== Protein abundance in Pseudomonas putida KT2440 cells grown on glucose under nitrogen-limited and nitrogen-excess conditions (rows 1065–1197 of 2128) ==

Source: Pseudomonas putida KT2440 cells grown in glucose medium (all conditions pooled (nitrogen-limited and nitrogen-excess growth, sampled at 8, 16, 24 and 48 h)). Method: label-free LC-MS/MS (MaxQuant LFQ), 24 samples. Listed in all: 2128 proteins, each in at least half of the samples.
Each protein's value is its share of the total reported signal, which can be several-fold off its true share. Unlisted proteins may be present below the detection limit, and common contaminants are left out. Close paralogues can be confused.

{"rank": 1065, "gene": "PP_2944", "protein name": "Sensor histidine kinase", "abundance (ppm)": 88}
{"rank": 1066, "gene": "PP_3019", "protein name": "Carbon-nitrogen hydrolase family protein", "abundance (ppm)": 87}
{"rank": 1067, "gene": "ycfJ", "protein name": "Putative regulator of flagellation", "abundance (ppm)": 87}
{"rank": 1068, "gene": "ghrB", "protein name": "2-ketoaldonate reductase / hydroxypyruvate/glyoxylate reductase", "abundance (ppm)": 87}
{"rank": 1069, "gene": "pta", "protein name": "Phosphate acetyltransferase", "abundance (ppm)": 86}
{"rank": 1070, "gene": "PP_3157", "protein name": "Inositol monophosphatase family protein", "abundance (ppm)": 86}
{"rank": 1071, "gene": "PP_4836", "protein name": "Copper chaperone PCu(A)C", "abundance (ppm)": 86}
{"rank": 1072, "gene": "ibpA", "protein name": "Small heat shock protein IbpA", "abundance (ppm)": 86}
{"rank": 1073, "gene": "rhlE-I", "protein name": "ATP-dependent RNA helicase", "abundance (ppm)": 86}
{"rank": 1074, "gene": "PP_2945", "protein name": "Putative sensor histidine kinase/response regulator", "abundance (ppm)": 86}
{"rank": 1075, "gene": "fliL", "protein name": "Flagellar protein FliL", "abundance (ppm)": 85}
{"rank": 1076, "gene": "PP_2195", "protein name": "Putrescine-binding periplasmic protein", "abundance (ppm)": 85}
{"rank": 1077, "gene": "PP_1622", "protein name": "Metallopeptidase, M23B subfamily", "abundance (ppm)": 85}
{"rank": 1078, "gene": "PP_0949", "protein name": "Nucleotide-binding protein PP_0949", "abundance (ppm)": 85}
{"rank": 1079, "gene": "yciO", "protein name": "Putative maturation enzyme", "abundance (ppm)": 85}
{"rank": 1080, "gene": "PP_0215", "protein name": "Response regulator", "abundance (ppm)": 85}
{"rank": 1081, "gene": "hemC", "protein name": "Porphobilinogen deaminase", "abundance (ppm)": 85}
{"rank": 1082, "gene": "soxB", "protein name": "Sarcosine oxidase subunit beta", "abundance (ppm)": 85}
{"rank": 1083, "gene": "PP_2189", "protein name": "DUF883 domain-containing protein", "abundance (ppm)": 84}
{"rank": 1084, "gene": "prmB", "protein name": "50S ribosomal protein L3 glutamine methyltransferase", "abundance (ppm)": 84}
{"rank": 1085, "gene": "fkpB", "protein name": "Peptidyl-prolyl cis-trans isomerase", "abundance (ppm)": 84}
{"rank": 1086, "gene": "leuC", "protein name": "3-isopropylmalate dehydratase large subunit", "abundance (ppm)": 84}
{"rank": 1087, "gene": "tpm", "protein name": "Thiopurine S-methyltransferase", "abundance (ppm)": 83}
{"rank": 1088, "gene": "glnD", "protein name": "Bifunctional uridylyltransferase/uridylyl-removing enzyme", "abundance (ppm)": 83}
{"rank": 1089, "gene": "PP_3627", "protein name": "Uncharacterized protein", "abundance (ppm)": 83}
{"rank": 1090, "gene": "PP_0982", "protein name": "Permease YjgP/YjgQ family protein", "abundance (ppm)": 83}
{"rank": 1091, "gene": "PP_3108", "protein name": "Rhs-related protein", "abundance (ppm)": 83}
{"rank": 1092, "gene": "sodA", "protein name": "Superoxide dismutase", "abundance (ppm)": 83}
{"rank": 1093, "gene": "nudJ", "protein name": "Phosphatase NudJ", "abundance (ppm)": 82}
{"rank": 1094, "gene": "PP_1876", "protein name": "Putative ATP/GTP-binding protein of the AAA+ family", "abundance (ppm)": 82}
{"rank": 1095, "gene": "PP_4776", "protein name": "AsnC family transcriptional regulator", "abundance (ppm)": 82}
{"rank": 1096, "gene": "PP_5090", "protein name": "Putative cell division protein", "abundance (ppm)": 81}
{"rank": 1097, "gene": "pchP", "protein name": "Phosphoethanolamine/phosphocholine phosphatase", "abundance (ppm)": 81}
{"rank": 1098, "gene": "PP_4594", "protein name": "Putative Cystathionine gamma-synthase", "abundance (ppm)": 81}
{"rank": 1099, "gene": "PP_4268", "protein name": "Nucleoid-associated protein PP_4268", "abundance (ppm)": 81}
{"rank": 1100, "gene": "PP_3797", "protein name": "Peptidase", "abundance (ppm)": 81}
{"rank": 1101, "gene": "metW", "protein name": "Methionine biosynthesis protein MetW", "abundance (ppm)": 81}
{"rank": 1102, "gene": "yhdZ", "protein name": "Putative amino acid ABC transporter-ATP-binding subunit", "abundance (ppm)": 81}
{"rank": 1103, "gene": "PP_1347", "protein name": "Glutathione S-transferase family protein", "abundance (ppm)": 81}
{"rank": 1104, "gene": "tam", "protein name": "Trans-aconitate methyltransferase", "abundance (ppm)": 80}
{"rank": 1105, "gene": "PP_2053", "protein name": "DUF3144 domain-containing protein", "abundance (ppm)": 80}
{"rank": 1106, "gene": "PP_1787", "protein name": "Tetratricopeptide repeat protein", "abundance (ppm)": 79}
{"rank": 1107, "gene": "PP_1423", "protein name": "tRNA-modifying protein YgfZ", "abundance (ppm)": 79}
{"rank": 1108, "gene": "PP_4563", "protein name": "S1 motif domain-containing protein", "abundance (ppm)": 79}
{"rank": 1109, "gene": "apaG", "protein name": "Protein ApaG", "abundance (ppm)": 79}
{"rank": 1110, "gene": "degS", "protein name": "Quality control serine endoprotease DegS", "abundance (ppm)": 79}
{"rank": 1111, "gene": "PP_5252", "protein name": "Amidohydrolase 3 domain-containing protein", "abundance (ppm)": 79}
{"rank": 1112, "gene": "PP_3414", "protein name": "Methyl-accepting chemotaxis transducer/sensory box protein", "abundance (ppm)": 78}
{"rank": 1113, "gene": "PP_4682", "protein name": "Uncharacterized protein", "abundance (ppm)": 78}
{"rank": 1114, "gene": "zapE", "protein name": "Cell division protein ZapE", "abundance (ppm)": 78}
{"rank": 1115, "gene": "PP_0357", "protein name": "ACT domain protein", "abundance (ppm)": 78}
{"rank": 1116, "gene": "tesB", "protein name": "Acyl-CoA thioesterase II", "abundance (ppm)": 78}
{"rank": 1117, "gene": "petC", "protein name": "Ubiquinol--cytochrome c reductase, cytochrome c1", "abundance (ppm)": 78}
{"rank": 1118, "gene": "lpxD", "protein name": "UDP-3-O-acylglucosamine N-acyltransferase", "abundance (ppm)": 78}
{"rank": 1119, "gene": "trkA", "protein name": "NAD-binding component of TrK potassium transporter", "abundance (ppm)": 78}
{"rank": 1120, "gene": "PP_4932", "protein name": "Putative D-arabinose 1-dehydrogenase", "abundance (ppm)": 78}
{"rank": 1121, "gene": "PP_1832", "protein name": "Putative Oxidase", "abundance (ppm)": 78}
{"rank": 1122, "gene": "PP_5039", "protein name": "DUF924 domain-containing protein", "abundance (ppm)": 77}
{"rank": 1123, "gene": "PP_0173", "protein name": "Putative transcriptional factor-related protein", "abundance (ppm)": 77}
{"rank": 1124, "gene": "PP_4539", "protein name": "Transcriptional regulator, LysR family", "abundance (ppm)": 77}
{"rank": 1125, "gene": "PP_2331", "protein name": "Inactive transglutaminase fused to 7 transmembrane helices", "abundance (ppm)": 77}
{"rank": 1126, "gene": "PP_5154", "protein name": "Putative Oxidoreductase, FAD-binding", "abundance (ppm)": 76}
{"rank": 1127, "gene": "PP_2575", "protein name": "Uncharacterized protein", "abundance (ppm)": 76}
{"rank": 1128, "gene": "PP_4593", "protein name": "DUF465 domain-containing protein", "abundance (ppm)": 76}
{"rank": 1129, "gene": "PP_0591", "protein name": "Adenine deaminase", "abundance (ppm)": 76}
{"rank": 1130, "gene": "yajC", "protein name": "Sec translocation complex subunit YajC", "abundance (ppm)": 76}
{"rank": 1131, "gene": "PP_0897", "protein name": "Fumarate hydratase class I", "abundance (ppm)": 76}
{"rank": 1132, "gene": "mutL", "protein name": "DNA mismatch repair protein MutL", "abundance (ppm)": 76}
{"rank": 1133, "gene": "PP_3186", "protein name": "Aminopyrimidine aminohydrolase", "abundance (ppm)": 75}
{"rank": 1134, "gene": "gloB", "protein name": "Hydroxyacylglutathione hydrolase", "abundance (ppm)": 75}
{"rank": 1135, "gene": "PP_4108", "protein name": "2-aminoadipate transaminase", "abundance (ppm)": 75}
{"rank": 1136, "gene": "zinU", "protein name": "p-loop guanosine triphosphatase-dependent zinc chaperone", "abundance (ppm)": 75}
{"rank": 1137, "gene": "kguE", "protein name": "Putative epimerase", "abundance (ppm)": 75}
{"rank": 1138, "gene": "PP_4834", "protein name": "SPFH domain/Band 7 family protein", "abundance (ppm)": 75}
{"rank": 1139, "gene": "ybeY", "protein name": "Endoribonuclease YbeY", "abundance (ppm)": 75}
{"rank": 1140, "gene": "yajO", "protein name": "2-carboxybenzaldehyde reductase", "abundance (ppm)": 74}
{"rank": 1141, "gene": "queC", "protein name": "7-cyano-7-deazaguanine synthase", "abundance (ppm)": 74}
{"rank": 1142, "gene": "rfbD", "protein name": "dTDP-4-dehydrorhamnose reductase", "abundance (ppm)": 74}
{"rank": 1143, "gene": "rlmJ", "protein name": "Ribosomal RNA large subunit methyltransferase J", "abundance (ppm)": 74}
{"rank": 1144, "gene": "PP_4198", "protein name": "OmpA family protein", "abundance (ppm)": 74}
{"rank": 1145, "gene": "fliA", "protein name": "RNA polymerase sigma factor FliA", "abundance (ppm)": 74}
{"rank": 1146, "gene": "PP_3249", "protein name": "Putative oxidoreductase", "abundance (ppm)": 74}
{"rank": 1147, "gene": "PP_1091", "protein name": "Leucyl-tRNA synthetase", "abundance (ppm)": 74}
{"rank": 1148, "gene": "PP_1190", "protein name": "DUF1456 family protein", "abundance (ppm)": 73}
{"rank": 1149, "gene": "PP_0111", "protein name": "Electron transport protein SCO1/SenC", "abundance (ppm)": 73}
{"rank": 1150, "gene": "cysE", "protein name": "Serine acetyltransferase", "abundance (ppm)": 73}
{"rank": 1151, "gene": "PP_5643", "protein name": "Uncharacterized protein", "abundance (ppm)": 73}
{"rank": 1152, "gene": "astA-II", "protein name": "Arginine N-succinyltransferase", "abundance (ppm)": 73}
{"rank": 1153, "gene": "PP_1475", "protein name": "CAIB/BAIF family protein", "abundance (ppm)": 73}
{"rank": 1154, "gene": "PP_4911", "protein name": "ABC-type transport auxiliary lipoprotein component domain-containing protein", "abundance (ppm)": 73}
{"rank": 1155, "gene": "yejA", "protein name": "Microcin C transporter-periplasmic binding protein", "abundance (ppm)": 73}
{"rank": 1156, "gene": "PP_1494", "protein name": "Response regulator/GGDEF domain protein", "abundance (ppm)": 73}
{"rank": 1157, "gene": "PP_4628", "protein name": "Flavodoxin-like domain-containing protein", "abundance (ppm)": 72}
{"rank": 1158, "gene": "PP_5345", "protein name": "Acetyltransferase, GNAT family", "abundance (ppm)": 72}
{"rank": 1159, "gene": "ftsK", "protein name": "DNA translocase FtsK", "abundance (ppm)": 72}
{"rank": 1160, "gene": "flgL", "protein name": "Flagellar hook-associated protein FlgL", "abundance (ppm)": 72}
{"rank": 1161, "gene": "PP_3563", "protein name": "SCP domain-containing protein", "abundance (ppm)": 72}
{"rank": 1162, "gene": "rimP", "protein name": "Ribosome maturation factor RimP", "abundance (ppm)": 72}
{"rank": 1163, "gene": "ptxS", "protein name": "HTH-type transcriptional regulator PtxS", "abundance (ppm)": 72}
{"rank": 1164, "gene": "mlaF", "protein name": "Phospholipid ABC transporter ATP-binding subunit", "abundance (ppm)": 72}
{"rank": 1165, "gene": "hrpA", "protein name": "ATP-dependent helicase HrpA", "abundance (ppm)": 72}
{"rank": 1166, "gene": "PP_2203", "protein name": "Metal-binding protein", "abundance (ppm)": 71}
{"rank": 1167, "gene": "PP_2144", "protein name": "Transcriptional regulator, TetR family", "abundance (ppm)": 71}
{"rank": 1168, "gene": "PP_2577", "protein name": "Putative paraquat-inducible protein B (PqiB like)", "abundance (ppm)": 71}
{"rank": 1169, "gene": "engB", "protein name": "Probable GTP-binding protein EngB", "abundance (ppm)": 71}
{"rank": 1170, "gene": "PP_0500", "protein name": "dTDP-4-dehydrorhamnose reductase", "abundance (ppm)": 71}
{"rank": 1171, "gene": "yfgD", "protein name": "Arsenate reductase", "abundance (ppm)": 71}
{"rank": 1172, "gene": "PP_5205", "protein name": "EVE domain-containing protein", "abundance (ppm)": 71}
{"rank": 1173, "gene": "PP_0640", "protein name": "ATPase AAA-type core domain-containing protein", "abundance (ppm)": 71}
{"rank": 1174, "gene": "PP_1878", "protein name": "Uncharacterized protein", "abundance (ppm)": 71}
{"rank": 1175, "gene": "PP_2238", "protein name": "Putative metallopeptidase", "abundance (ppm)": 71}
{"rank": 1176, "gene": "PP_0386", "protein name": "Sensory box protein", "abundance (ppm)": 71}
{"rank": 1177, "gene": "PP_0019", "protein name": "Uncharacterized protein", "abundance (ppm)": 71}
{"rank": 1178, "gene": "greB", "protein name": "Transcription elongation factor GreB", "abundance (ppm)": 71}
{"rank": 1179, "gene": "PP_5305", "protein name": "Epimerase/dehydratase-related protein", "abundance (ppm)": 71}
{"rank": 1180, "gene": "PP_2930", "protein name": "Putative L-serine dehydratase", "abundance (ppm)": 70}
{"rank": 1181, "gene": "PP_1392", "protein name": "Putative NAD-binding protein", "abundance (ppm)": 70}
{"rank": 1182, "gene": "PP_3720", "protein name": "Putative NAD(P)H quinone oxidoreductase", "abundance (ppm)": 70}
{"rank": 1183, "gene": "PP_3156", "protein name": "Universal stress protein family", "abundance (ppm)": 70}
{"rank": 1184, "gene": "PP_2461", "protein name": "Uncharacterized protein", "abundance (ppm)": 70}
{"rank": 1185, "gene": "PP_0859", "protein name": "Putative ketoglutaramate omega-amidase", "abundance (ppm)": 70}
{"rank": 1186, "gene": "thyA", "protein name": "Thymidylate synthase", "abundance (ppm)": 70}
{"rank": 1187, "gene": "PP_5353", "protein name": "Tim44-like domain-containing protein", "abundance (ppm)": 69}
{"rank": 1188, "gene": "PP_0088", "protein name": "Putative alkanal monooxygenase", "abundance (ppm)": 69}
{"rank": 1189, "gene": "ftsX", "protein name": "Cell division protein FtsX", "abundance (ppm)": 68}
{"rank": 1190, "gene": "trmA", "protein name": "tRNA/tmRNA (uracil-C(5))-methyltransferase", "abundance (ppm)": 68}
{"rank": 1191, "gene": "PP_5126", "protein name": "HDOD domain-containing protein", "abundance (ppm)": 68}
{"rank": 1192, "gene": "cusF", "protein name": "Probable exported copper efflux protein", "abundance (ppm)": 68}
{"rank": 1193, "gene": "PP_3415", "protein name": "Transcriptional regulator, LacI family", "abundance (ppm)": 68}
{"rank": 1194, "gene": "PP_1971", "protein name": "DUF1285 domain-containing protein", "abundance (ppm)": 68}
{"rank": 1195, "gene": "PP_0139", "protein name": "Putative Lipoprotein", "abundance (ppm)": 68}
{"rank": 1196, "gene": "PP_3420", "protein name": "Sensor histidine kinase", "abundance (ppm)": 67}
{"rank": 1197, "gene": "minC", "protein name": "Probable septum site-determining protein MinC", "abundance (ppm)": 67}